## Plasmodium falciparum PF3D7_1212500, Glycerol-3-phosphate 1-O-acyltransferase

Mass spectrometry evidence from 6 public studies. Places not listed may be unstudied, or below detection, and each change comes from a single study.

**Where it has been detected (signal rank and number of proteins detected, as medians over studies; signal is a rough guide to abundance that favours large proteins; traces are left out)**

cultured cells (Plasmodium falciparum with Homo sapiens)  no. 130 of 2500 (1 study)
gametocytes  no. 510 of 4300 (1 study)
stage V gametocytes  no. 850 of 2300 (1 study)
cultured cells  no. 1100 of 3800 (2 studies, 1000 to 1200)
asexual blood stage (Plasmodium falciparum with Homo sapiens)  no. 1700 of 5900 (1 study)

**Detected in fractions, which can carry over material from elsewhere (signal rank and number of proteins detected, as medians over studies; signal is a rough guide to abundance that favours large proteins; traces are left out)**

gametocytes, 45-60% sucrose fraction  no. 320 of 1700 (1 study)
gametocytes, 35-45% sucrose fraction  no. 330 of 1700 (1 study)
gametocytes, 25-35% sucrose fraction  no. 420 of 1600 (1 study)